usf2, Upstream stimulatory factor 2 in Danio rerio

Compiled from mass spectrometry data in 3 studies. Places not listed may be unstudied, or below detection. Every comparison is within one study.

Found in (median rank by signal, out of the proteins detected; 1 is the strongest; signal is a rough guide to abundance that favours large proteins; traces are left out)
* PAC2 cells | rank 3800 of 6400 (1 study)
* atrium | rank 3600 of 5300 (1 study)
* larval trunk | rank 4600 of 6800 (1 study)